Protein differences between big and small extracellular vesicles from mouse 4T1 breast cancer cells

Big extracellular vesicles (larger than about 200 nm) and small ones (exosome-sized) were separated from the culture medium of mouse 4T1 triple-negative breast cancer cells and compared by label-free mass spectrometry. The cells expressed the PalmGRET reporter. The comparison asks which proteins distinguish the two vesicle populations, which the study found to travel differently in the body.

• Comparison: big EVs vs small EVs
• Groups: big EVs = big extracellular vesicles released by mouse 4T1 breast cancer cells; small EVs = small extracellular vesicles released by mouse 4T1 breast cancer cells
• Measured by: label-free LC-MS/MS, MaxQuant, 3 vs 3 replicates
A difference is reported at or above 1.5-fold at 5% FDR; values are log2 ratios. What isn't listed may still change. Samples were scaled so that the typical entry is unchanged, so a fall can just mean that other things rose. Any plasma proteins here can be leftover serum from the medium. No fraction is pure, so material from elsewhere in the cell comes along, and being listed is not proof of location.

Of 545 proteins tested, 148 were higher and 99 lower in “big EVs” than in “small EVs”.

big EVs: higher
gene	protein_name	log2_ratio	same_direction_in
Kif23	Kinesin-like protein KIF23	+9.8	3/3
Slc25a4	ADP/ATP translocase 1	+8.8	3/3
Mdh2	Malate dehydrogenase, mitochondrial	+7.3	3/3
Slc25a3	Solute carrier family 25 member 3	+6.0	3/3
Vdac3	Non-selective voltage-gated ion channel VDAC3	+4.8	3/3
Idh2	Isocitrate dehydrogenase [NADP], mitochondrial	+4.6	3/3
Rpn2	Dolichyl-diphosphooligosaccharide--protein glycosyltransferase subunit 2	+4.1	3/3
Krt8	Keratin, type II cytoskeletal 8	+3.8	3/3
Hsp90b1	Endoplasmin	+3.8	3/3
Pdia3	Protein disulfide-isomerase A3	+3.5	3/3
Arpc3	Actin-related protein 2/3 complex subunit 3	+3.3	3/3
Canx	Calnexin	+3.0	3/3
Hsd17b12	Very-long-chain 3-oxoacyl-CoA reductase	+3.0	3/3
Capzb	F-actin-capping protein subunit beta	+2.9	2/2
Impdh2	Inosine-5'-monophosphate dehydrogenase 2	+2.8	3/3
Hspa5	Endoplasmic reticulum chaperone BiP	+2.6	3/3
Myo1b	Unconventional myosin-Ib	+2.6	3/3
Coro1b	Coronin-1B	+2.5	3/3
Pdia6	Protein disulfide-isomerase A6	+2.4	3/3
Pls3	Plastin-3	+2.4	3/3
Abcb1b/Abcb1a	ATP-dependent translocase ABCB1	+2.3	3/3
Eif3b	Eukaryotic translation initiation factor 3 subunit B	+2.3	3/3
Iap	IgE-binding protein	+2.2	3/3
Actn1	Alpha-actinin-1	+2.2	3/3
Iqgap1	Ras GTPase-activating-like protein IQGAP1	+2.1	3/3
Llgl1	Lethal(2) giant larvae protein homolog 1	+2.0	3/3
Flna	Filamin-A	+2.0	3/3
Dync1h1	Cytoplasmic dynein 1 heavy chain 1	+2.0	3/3
Kpnb1	Importin subunit beta-1	+1.9	3/3
Actn4	Alpha-actinin-4	+1.9	3/3
Prdx5	Peroxiredoxin-5, mitochondrial	+1.9	3/3
Htra1	Serine protease HTRA1	+1.8	3/3
Tuba4a	Tubulin alpha-4A chain	+1.8	3/3
Nedd4	E3 ubiquitin-protein ligase NEDD4	+1.8	3/3
Arf6	ADP-ribosylation factor 6	+1.8	3/3
Actr2	Actin-related protein 2	+1.8	3/3
Arpc1b	Actin-related protein 2/3 complex subunit 1B	+1.8	3/3
Mpp1	55 kDa erythrocyte membrane protein	+1.8	3/3
Wdr1	WD repeat-containing protein 1	+1.7	3/3
Actg1	Actin, cytoplasmic 2	+1.6	3/3
Coro1c	Coronin-1C	+1.6	3/3
Csnk2b	Casein kinase II subunit beta	+1.5	3/3
Krt18	Keratin, type I cytoskeletal 18	+1.5	3/3
Epb41l2	Band 4.1-like protein 2	+1.5	3/3
Actr3	Actin-related protein 3	+1.4	3/3
Rplp0	Large ribosomal subunit protein uL10	+1.4	3/3
Acsl4	Long-chain-fatty-acid--CoA ligase 4	+1.3	3/3
Ddx3x/D1Pas1	ATP-dependent RNA helicase DDX3X	+1.3	3/3
Arpc4	Actin-related protein 2/3 complex subunit 4	+1.3	3/3
Slc5a3	Sodium/myo-inositol cotransporter	+1.3	3/3
Niban2	Protein Niban 2	+1.3	3/3
Arpc5	Actin-related protein 2/3 complex subunit 5	+1.3	3/3
Gsn	Gelsolin	+1.3	3/3
Rasa3	Ras GTPase-activating protein 3	+1.2	3/3
Tubb5	Tubulin beta-5 chain	+1.2	3/3
Ywhab	14-3-3 protein beta/alpha	+1.2	3/3
Slc7a5	Large neutral amino acids transporter small subunit 1	+1.2	3/3
Atp1b3	Sodium/potassium-transporting ATPase subunit beta-3	+1.2	3/3
Cad	Multifunctional protein CAD	+1.2	3/3
Fscn1	Fascin	+1.1	3/3
Mfge8	Lactadherin	+1.1	3/3
Eef1a1	Elongation factor 1-alpha 1	+1.1	3/3
Vim	Vimentin	+1.0	3/3
Gna11	Guanine nucleotide-binding protein subunit alpha-11	+1.0	3/3
Eef2	Elongation factor 2	+1.0	3/3
Tuba1c/Tuba8	Tubulin alpha-1C chain	+1.0	3/3
Myh9	Myosin-9	+0.9	3/3
Tuba1b	Tubulin alpha-1B chain	+0.9	3/3
Atp2b1	Plasma membrane calcium-transporting ATPase 1	+0.9	3/3
Eif4a1	Eukaryotic initiation factor 4A-I	+0.9	3/3
Rpl6	Large ribosomal subunit protein eL6	+0.8	3/3
Tubb4b/Tubb4a	Tubulin beta-4B chain	+0.8	3/3
Atp1a1	Sodium/potassium-transporting ATPase subunit alpha-1	+0.8	3/3
Ezr	Ezrin	+0.8	3/3
Myo1c	Unconventional myosin-Ic	+0.7	3/3
Hsp90ab1	Heat shock protein HSP 90-beta	+0.6	3/3

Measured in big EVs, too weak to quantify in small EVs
gene_name	protein	replicates_detected
Hspd1	60 kDa heat shock protein, mitochondrial	3/3
Atp5f1a	ATP synthase F(1) complex subunit alpha, mitochondrial	3/3
Slc25a5	ADP/ATP translocase 2	3/3
Atp5f1b	ATP synthase F(1) complex catalytic subunit beta, mitochondrial	3/3
Cit	Citron Rho-interacting kinase	3/3
Aldh2	Aldehyde dehydrogenase, mitochondrial	3/3
Cep55	Centrosomal protein of 55 kDa	3/3
Phb2	Prohibitin-2	3/3
Kif14	Kinesin-like protein KIF14	3/3
Vdac2	Non-selective voltage-gated ion channel VDAC2	3/3
Shmt2	Serine hydroxymethyltransferase, mitochondrial	3/3
Phb1	Prohibitin 1	3/3
Prc1	Protein regulator of cytokinesis 1	3/3
Cs	Citrate synthase, mitochondrial	3/3
Uqcrc2	Cytochrome b-c1 complex subunit 2, mitochondrial	3/3
Kif4	Chromosome-associated kinesin KIF4	3/3
Atp5po	ATP synthase peripheral stalk subunit OSCP, mitochondrial	3/3
Tufm	Elongation factor Tu, mitochondrial	3/3
Aco2	Aconitate hydratase, mitochondrial	3/3
Hadha	Trifunctional enzyme subunit alpha, mitochondrial	3/3
Sdha	Succinate dehydrogenase [ubiquinone] flavoprotein subunit, mitochondrial	3/3
Uqcrc1	Cytochrome b-c1 complex subunit 1, mitochondrial	3/3
Idh3a	Isocitrate dehydrogenase [NAD] subunit alpha, mitochondrial	3/3
Ddost	Dolichyl-diphosphooligosaccharide--protein glycosyltransferase 48 kDa subunit	3/3
Mthfd1l	Monofunctional C1-tetrahydrofolate synthase, mitochondrial	3/3
Atp5pb	ATP synthase peripheral stalk subunit b, mitochondrial	3/3
Atp5f1c	ATP synthase F(1) complex subunit gamma, mitochondrial	3/3
Dlst	Dihydrolipoyllysine-residue succinyltransferase component of 2-oxoglutarate dehydrogenase complex, mitochondrial	3/3
Glud1	Glutamate dehydrogenase 1, mitochondrial	3/3
Lrpprc	Leucine-rich PPR motif-containing protein, mitochondrial	3/3
Dlat	Dihydrolipoyllysine-residue acetyltransferase component of pyruvate dehydrogenase complex, mitochondrial	3/3
Acat1	Acetyl-CoA acetyltransferase, mitochondrial	3/3
Dld	Dihydrolipoyl dehydrogenase, mitochondrial	3/3
Mtch2	Mitochondrial carrier homolog 2	3/3
Acadl	Long-chain specific acyl-CoA dehydrogenase, mitochondrial	3/3
Cyc1	Cytochrome c1, heme protein, mitochondrial	3/3
Aldh18a1	Delta-1-pyrroline-5-carboxylate synthase	3/3
Sec61a1/Sec61a2	Protein transport protein Sec61 subunit alpha isoform 1	3/3
Pdha1	Pyruvate dehydrogenase E1 component subunit alpha, somatic form, mitochondrial	3/3
Cox4i1	Cytochrome c oxidase subunit 4 isoform 1, mitochondrial	3/3
Ankle1	Ankyrin repeat and LEM domain-containing protein 1	3/3
Hsd17b10	3-hydroxyacyl-CoA dehydrogenase type-2	3/3
Slc25a24	Mitochondrial adenyl nucleotide antiporter SLC25A24	3/3
Trap1	Heat shock protein 75 kDa, mitochondrial	3/3
Acadm	Medium-chain specific acyl-CoA dehydrogenase, mitochondrial	3/3
Tmed10	Transmembrane emp24 domain-containing protein 10	3/3
Etfb	Electron transfer flavoprotein subunit beta	3/3
Calr	Calreticulin	3/3
Slc25a13	Electrogenic aspartate/glutamate antiporter SLC25A13, mitochondrial	3/3
Ppib	Peptidyl-prolyl cis-trans isomerase B	3/3
Pdhb	Pyruvate dehydrogenase E1 component subunit beta, mitochondrial	3/3
Oat	Ornithine aminotransferase, mitochondrial	3/3
Acaa2	3-ketoacyl-CoA thiolase, mitochondrial	3/3
Suclg1	Succinate--CoA ligase [ADP/GDP-forming] subunit alpha, mitochondrial	3/3
Gpd2	Glycerol-3-phosphate dehydrogenase, mitochondrial	3/3
Hadhb	Trifunctional enzyme subunit beta, mitochondrial	3/3
Lonp1	Lon protease homolog, mitochondrial	3/3
Gls	Glutaminase kidney isoform, mitochondrial	3/3
Idh3g	Isocitrate dehydrogenase [NAD] subunit gamma 1, mitochondrial	3/3
Atp5mf	ATP synthase F(0) complex subunit f, mitochondrial	3/3
Atp5pd	ATP synthase peripheral stalk subunit d, mitochondrial	3/3
Slc25a11	Mitochondrial 2-oxoglutarate/malate carrier protein	3/3
Echs1	Enoyl-CoA hydratase, mitochondrial	3/3
Cox6c	Cytochrome c oxidase subunit 6C	3/3
Dad1	Dolichyl-diphosphooligosaccharide--protein glycosyltransferase subunit DAD1	3/3
Ogdh	2-oxoglutarate dehydrogenase complex component E1	3/3
Pycr1/Pycr2	Pyrroline-5-carboxylate reductase 1, mitochondrial	3/3
Etfa	Electron transfer flavoprotein subunit alpha, mitochondrial	3/3
Nnt	NAD(P) transhydrogenase, mitochondrial	3/3
Ssr4	Translocon-associated protein subunit delta	3/3
Tmx1	Thioredoxin-related transmembrane protein 1	3/3
Uggt1	UDP-glucose:glycoprotein glucosyltransferase 1	3/3

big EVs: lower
symbol	protein_name	log2_ratio	same_direction_in
H2bc4/H2bc18/H2bc9/…	Histone H2B type 1-C/E/G	-8.1	3/3
H3-3a/H3c2/H3c1/…	Histone H3.3	-6.0	3/3
Hist1h2ap/Hist1h2ao/Hist1h2an/…	Histone H2A type 1-P	-5.9	3/3
H4c1	Histone H4	-5.9	3/3
Gcn1	Stalled ribosome sensor GCN1	-5.7	3/3
Fn1	Fibronectin	-5.2	3/3
Gpc1	Glypican-1	-4.8	2/2
Igsf8	Immunoglobulin superfamily member 8	-4.6	3/3
Ptgfrn	Prostaglandin F2 receptor negative regulator	-4.1	3/3
Anxa6	Annexin A6	-4.1	3/3
Lamp1	Lysosome-associated membrane glycoprotein 1	-3.5	2/2
Tsg101	Tumor susceptibility gene 101 protein	-3.4	3/3
Anxa11	Annexin A11	-3.2	3/3
Vcp	Transitional endoplasmic reticulum ATPase	-3.2	3/3
Sdcbp	Syntenin-1	-3.1	3/3
Cpne3	Copine-3	-2.8	3/3
Cd82	CD82 antigen	-2.7	2/2
Rps24	Small ribosomal subunit protein eS24	-2.7	2/2
Anxa4	Annexin A4	-2.7	3/3
Cd151	CD151 antigen	-2.5	3/3
Anxa7	Annexin A7	-2.4	3/3
Psmd1	26S proteasome non-ATPase regulatory subunit 1	-2.4	2/2
Slc44a2	Choline transporter-like protein 2	-2.3	3/3
Rab34	Ras-related protein Rab-34	-2.3	3/3
Cldn4	Claudin-4	-2.2	3/3
Cpne1	Copine-1	-2.2	3/3
Cd63	CD63 antigen	-2.0	3/3
Anxa1	Annexin A1	-2.0	3/3
Tmprss11e	Transmembrane protease serine 11E	-2.0	3/3
Ran	GTP-binding nuclear protein Ran	-1.8	3/3
Hnrnpu	Heterogeneous nuclear ribonucleoprotein U	-1.8	3/3
Anxa5	Annexin A5	-1.8	3/3
Pdcd6ip	Programmed cell death 6-interacting protein	-1.8	3/3
Smpdl3b	Acid sphingomyelinase-like phosphodiesterase 3b	-1.8	3/3
Rpl5	Large ribosomal subunit protein uL18	-1.7	3/3
Cldn3	Claudin-3	-1.6	3/3
Cp	Ceruloplasmin	-1.6	3/3
Lgals3	Galectin-3	-1.6	3/3
Abi1	Abl interactor 1	-1.6	3/3
Rps27a/Uba52/Ubb/…	Ubiquitin-ribosomal protein eS31 fusion protein	-1.5	3/3
Ptpra	Receptor-type tyrosine-protein phosphatase alpha	-1.5	3/3
Plscr3	Phospholipid scramblase 3	-1.4	3/3
Arhgdia	Rho GDP-dissociation inhibitor 1	-1.3	3/3
S100a10	Protein S100-A10	-1.3	3/3
Anxa2	Annexin A2	-1.3	3/3
Epcam	Epithelial cell adhesion molecule	-1.3	3/3
Rps8	Small ribosomal subunit protein eS8	-1.3	3/3
Rpl18	Large ribosomal subunit protein eL18	-1.3	3/3
Cd9	CD9 antigen	-1.2	3/3
Ndrg1	Protein NDRG1	-1.1	3/3
Rpl7	Large ribosomal subunit protein uL30	-1.1	3/3
Cltc	Clathrin heavy chain 1	-1.0	3/3
Aprt	Adenine phosphoribosyltransferase	-0.9	3/3
Cd44	CD44 antigen	-0.9	3/3
Vars1	Valine--tRNA ligase	-0.9	3/3
S100a11	Protein S100-A11	-0.9	3/3
Ctnnb1	Catenin beta-1	-0.9	3/3
Ehd4	EH domain-containing protein 4	-0.8	3/3
Itga3	Integrin alpha-3	-0.8	3/3
Itgb1	Integrin beta-1	-0.8	3/3
Rpl7a	Large ribosomal subunit protein eL8	-0.8	3/3
Aldoa	Fructose-bisphosphate aldolase A	-0.7	3/3
Epha2	Ephrin type-A receptor 2	-0.7	3/3
Gnb1	Guanine nucleotide-binding protein G(I)/G(S)/G(T) subunit beta-1	-0.7	3/3

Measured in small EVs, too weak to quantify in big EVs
symbol	name	replicates_detected
H1-4	Histone H1.4	3/3
H1-3	Histone H1.3	3/3
H2ac20/Hist2h2aa1	Histone H2A type 2-C	3/3
H1-5	Histone H1.5	3/3
H1-2	Histone H1.2	3/3
Arrdc1	Arrestin domain-containing protein 1	3/3
H1-0	Histone H1.0	3/3
H2az2/H2az1	Histone H2A.V	3/3
Hspg2	Basement membrane-specific heparan sulfate proteoglycan core protein	3/3
Ttyh3	Protein tweety homolog 3	3/3
Tspan3	Tetraspanin-3	3/3
Tspan9	Tetraspanin-9	3/3
Macroh2a1	Core histone macro-H2A.1	3/3
Sri	Sorcin	3/3
Dip2b	Disco-interacting protein 2 homolog B	3/3
Srgap2	SLIT-ROBO Rho GTPase-activating protein 2	3/3
Rps19	Small ribosomal subunit protein eS19	3/3
H2ax/H2ac21	Histone H2AX	3/3
Igsf3	Immunoglobulin superfamily member 3	3/3
Cdh1	Cadherin-1	3/3
Slc1a4	Neutral amino acid transporter A	3/3
Akr1b1	Aldo-keto reductase family 1 member B1	3/3
Rps17	Small ribosomal subunit protein eS17	3/3
Rcc2	Protein RCC2	3/3
Brox	BRO1 domain-containing protein BROX	3/3
Mvb12a	Multivesicular body subunit 12A	3/3
Tmem79	Transmembrane protein 79	3/3
Zdhhc5	Palmitoyltransferase ZDHHC5	3/3
Rpl23	Large ribosomal subunit protein uL14	3/3
Psma3	Proteasome subunit alpha type-3	3/3
Acat2	Acetyl-CoA acetyltransferase, cytosolic	3/3
Farsa	Phenylalanine--tRNA ligase alpha subunit	3/3
Arl8b	ADP-ribosylation factor-like protein 8B	3/3
Fkbp4	Peptidyl-prolyl cis-trans isomerase FKBP4	3/3
Fbln2	Fibulin-2	3/3

Big vesicles are richer in midbody proteins (KIF23, KIF14, CEP55, citron kinase, PRC1) and in mitochondrial and endoplasmic reticulum proteins such as translocases, ATP synthase, calnexin, BiP and protein disulfide-isomerases. Small vesicles are richer in tetraspanins (CD63, CD82, CD151), TSG101, syntenin-1, ARRDC1 and claudins, including components of endosomal and plasma-membrane budding machinery. The very large fold changes and the strong histone enrichment in small vesicles partly reflect proteins close to the detection limit on one side, and histones may be co-isolated chromatin.